**7alpha-Hydroxycholesterol**

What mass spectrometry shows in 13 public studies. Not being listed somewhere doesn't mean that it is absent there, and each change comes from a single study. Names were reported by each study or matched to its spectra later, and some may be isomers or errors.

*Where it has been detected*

* blood plasma (Homo sapiens): 3 studies
* liver (Homo sapiens): 2 studies
* brain (Mus musculus): 2 studies
* MDA-MB-468 cells (Homo sapiens): 1 study
* red blood cells (Homo sapiens): 1 study
* hindbrain (Mus musculus): 1 study
* lung (Mus musculus): 1 study
* RAW264.7 cells (Mus musculus): 1 study
* cerebral cortex (Rattus norvegicus): 1 study

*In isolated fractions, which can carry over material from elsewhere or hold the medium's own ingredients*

* RAW264.7 cells, dense microsomes (Mus musculus): 1 study
* RAW264.7 cells, mitochondria (Mus musculus): 1 study
* RAW264.7 cells, nucleus (Mus musculus): 1 study
* RAW264.7 cells, plasma membrane (Mus musculus): 1 study

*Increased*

* high cholesterol/high fat diet vs normal diet, both Ldlr knockout, in thioglycollate-elicited peritoneal macrophages of male mice: 2× (n=9)
* Ldlr knockout vs wild type, both on normal diet, in thioglycollate-elicited peritoneal macrophages of male mice: 1.8× (n=9)
* Ldlr knockout vs wild type, both on high cholesterol/high fat diet, in thioglycollate-elicited peritoneal macrophages of male mice: 2.6× (n=9)

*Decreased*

* cirrhosis vs normal liver histology, in blood plasma from adult patients undergoing surgery: 2.4× (n=20)